**WASHC5, WASH complex subunit 5, Sus scrofa [F1RRR5]**

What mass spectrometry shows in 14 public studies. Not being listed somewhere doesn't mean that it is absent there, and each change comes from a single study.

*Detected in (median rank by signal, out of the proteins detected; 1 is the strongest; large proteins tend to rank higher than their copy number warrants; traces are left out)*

  anterior pituitary cells: no. 960 of 6400 (1 study)
  kidney: no. 750 of 3300 (1 study)
  pituitary gland: no. 1500 of 6400 (1 study)
  lung: no. 2000 of 6100 (1 study)
  IPEC-J2 cells: no. 1200 of 2000 (1 study)
  caudate nucleus: no. 2100 of 5100 (1 study)
  pancreatic ductal organoids: no. 3200 of 8300 (1 study)
  endometrium: no. 2600 of 5100 (1 study)
  lung: no. 2600 of 4600 (1 study)
  granulosa cells: no. 2200 of 3100 (1 study)
  cerebral cortex: no. 2700 of 4600 (1 study)
  left atrium: no. 3100 of 5200 (1 study)
  pancreas: no. 3500 of 6500 (2 studies, 3400 to 3600)
  left ventricle: no. 3100 of 5000 (1 study)
  right atrium: no. 3300 of 5200 (1 study)
  liver: no. 3600 of 5600 (1 study)